PP_5007 (Polyhydroxyalkanoate granule-associated protein GA2) in Pseudomonas putida

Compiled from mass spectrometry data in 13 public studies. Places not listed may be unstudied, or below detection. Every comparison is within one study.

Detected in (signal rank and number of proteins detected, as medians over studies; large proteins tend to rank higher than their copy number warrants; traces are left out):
- cultured cells  #150 of 2000 (13 studies, middle half 76 to 210)

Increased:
- fleQ deletion vs parent strain [engineered Pseudomonas putida KT2440 strain 2162 cells]: 1.7× (n=4)
- acetate vs glucose as carbon source [Pseudomonas putida KT2440 wild-type strain cultures]: 4.7× (n=3)
- evolved strain LSM1 vs parental strain JE3692, both in high sugar mixture medium [cells of engineered Pseudomonas putida KT2440 strains]: 4× (n=4)
- high sugar mixture vs glucose minimal medium, evolved strain LSM1 [cells of engineered Pseudomonas putida KT2440 strains]: 1.8× (n=4)
- 24 h vs 8 h in deepwell plates [Pseudomonas putida KT2440 engineered strain 2595]: 1.6× (n=3)
- 48 h vs 8 h in deepwell plates [Pseudomonas putida KT2440 engineered strain 2595]: 1.7× (n=3)
- CRISPRi PP_0812+PP_0813+PP_1317 vs control strain [Pseudomonas putida KT2440 CRISPRi strains engineered for isoprenol production]: 1.5× (n=3)
- CRISPRi PP_0812+PP_0815+PP_2136 vs control strain [Pseudomonas putida KT2440 CRISPRi strains engineered for isoprenol production]: 1.8× (n=3)
- CRISPRi PP_0812+PP_2136 vs control strain [Pseudomonas putida KT2440 CRISPRi strains engineered for isoprenol production]: 1.5× (n=3)
- CRISPRi PP_0813+PP_0814+PP_0815 vs control strain [Pseudomonas putida KT2440 CRISPRi strains engineered for isoprenol production]: 1.6× (n=3)

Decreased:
- L-malate added to D-alanine vs D-alanine alone [engineered Pseudomonas putida KT2440 strain grown in M9 minimal medium]: 1.8× (n=3)
- p-coumarate added to D-alanine and L-malate vs D-alanine and L-malate alone [engineered Pseudomonas putida KT2440 strain grown in M9 minimal medium]: 1.5× (n=3)
- isoprenol vs no isoprenol [Pseudomonas putida KT2440 strain HGL0500 cultured in M9 glucose medium]: 1.7× (n=3)
- isoprenol vs no isoprenol [Pseudomonas putida KT2440 strain HGL0638 cultured in M9 glucose medium]: 2.7× (n=3)
- isoprenol vs no isoprenol [Pseudomonas putida KT2440 strain HGL0640 cultured in M9 glucose medium]: 1.9× (n=3)